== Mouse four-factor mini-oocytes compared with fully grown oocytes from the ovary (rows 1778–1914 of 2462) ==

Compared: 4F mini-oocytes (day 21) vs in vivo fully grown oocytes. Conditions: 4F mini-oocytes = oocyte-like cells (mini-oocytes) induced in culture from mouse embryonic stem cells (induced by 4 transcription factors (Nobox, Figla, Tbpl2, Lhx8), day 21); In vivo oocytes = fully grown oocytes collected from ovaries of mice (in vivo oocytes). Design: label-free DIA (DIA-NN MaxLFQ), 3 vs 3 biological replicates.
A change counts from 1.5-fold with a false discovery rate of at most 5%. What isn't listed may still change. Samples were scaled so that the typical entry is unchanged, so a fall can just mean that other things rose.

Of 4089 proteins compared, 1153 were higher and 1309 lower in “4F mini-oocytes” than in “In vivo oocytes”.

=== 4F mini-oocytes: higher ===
* G3bp2 [1.9×]
* Zfp638 [1.9×]
* Gphn [1.9×]
* Pygb [1.9×]
* Snrnp200 [1.9×]
* Eif2b5 [1.9×]
* Parg [1.9×]
* Homer2 [1.9×]
* Agfg1 [1.9×]
* Larp7 [1.9×]
* Rbck1 [1.9×]
* Pgd [1.9×]
* Scrib [1.9×]
* Nf2 [1.9×]
* Rfc5 [1.9×]
* Txnl4b [1.9×]
* Pccb [1.9×]
* Rps7 [1.9×]
* Tex10 [1.9×]
* Rplp2 [1.9×]
* Hsd17b12 [1.9×]
* Dync2h1 [1.9×]
* Aqr [1.9×]
* Vps41 [1.9×]
* Lin28a [1.9×]
* Mrps23 [1.9×]
* Hexd [1.9×]
* Spg7 [1.9×]
* Entpd5 [1.9×]
* Ankrd13d [1.9×]
* Bsdc1 [1.9×]
* Hook3 [1.9×]
* Snx4 [1.9×]
* Rtn4 [1.9×]
* Pik3c2a [1.9×]
* Ms4a10 [1.9×]
* Glg1 [1.9×]
* Metap1d [1.9×]
* Erlec1 [1.9×]
* Dazap1 [1.9×]
* Elp1 [1.9×]
* Got1 [1.9×]
* Mrpl10 [1.9×]
* Slc25a20 [1.9×]
* Luc7l3 [1.9×]
* Psmd12 [1.9×]
* Jup [1.9×]
* Ppib [1.9×]
* Dtnbp1 [1.9×]
* Dbt [1.9×]
* Srrt [1.9×]
* Mrpl46 [1.9×]
* Ppic [1.9×]
* Tardbp [1.8×]
* Tsfm [1.8×]
* Hnrnpul2 [1.8×]
* Fndc3a [1.8×]
* Mtss1 [1.8×]
* Unc45a [1.8×]
* Seh1l [1.8×]
* Usp33 [1.8×]
* Rps4x [1.8×]
* Hlcs [1.8×]
* Gsto1 [1.8×]
* Mipep [1.8×]
* Ppa2 [1.8×]
* Rpl24 [1.8×]
* Prkar1a [1.8×]
* Ssb [1.8×]

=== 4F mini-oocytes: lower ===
* Rabggta [1.9×]
* Appbp2 [1.9×]
* E2f5 [1.9×]
* Gnb2 [1.9×]
* Fnta [1.9×]
* Akt1 [1.9×]
* Trappc12 [1.9×]
* Cdc16 [1.9×]
* Igf2bp2 [1.9×]
* Eif3k [1.9×]
* Acbd3 [1.9×]
* Actn3 [1.9×]
* Cog1 [1.9×]
* Rrm2b [1.9×]
* Ptpn1 [1.9×]
* Ngef [1.9×]
* Sidt2 [1.9×]
* Cdc42 [1.9×]
* Capzb [1.9×]
* Gnaq [1.9×]
* Ppil1 [1.9×]
* Ncaph [1.9×]
* Pgbd5 [1.9×]
* Bub1b [1.9×]
* Exoc1 [1.9×]
* Dph7 [1.9×]
* Mtmr7 [1.9×]
* Mesd [1.9×]
* Hspa4l [1.9×]
* Mrs2 [1.9×]
* Pdia6 [1.9×]
* Pfn2 [1.9×]
* Phlpp2 [1.9×]
* Pik3c3 [1.9×]
* Kntc1 [1.9×]
* Epb41l5 [1.9×]
* Atp6v0d1 [1.9×]
* Hspbp1 [1.9×]
* Tubgcp3 [1.9×]
* Mospd1 [1.9×]
* Ehd4 [1.9×]
* Rnh1 [1.9×]
* Stub1 [1.9×]
* Mrpl20 [1.9×]
* Slc39a6 [1.9×]
* Lamc2 [1.9×]
* Nasp [1.9×]
* Gstk1 [1.9×]
* Ncln [1.9×]
* Psmb1 [1.9×]
* Tex30 [1.9×]
* Gfm1 [1.9×]
* Ipp [1.9×]
* Myl12a [1.9×]
* Nsf [1.9×]
* Dvl2 [1.9×]
* Tnpo1 [1.9×]
* Stxbp1 [1.9×]
* Mon2 [1.9×]
* Smc4 [1.9×]
* Cdkal1 [1.9×]
* Egln1 [1.9×]
* Clns1a [1.9×]
* Dnajb6 [1.9×]
* Vps39 [1.8×]
* Psme4 [1.8×]
* Ube2m [1.8×]
* Stx2 [1.8×]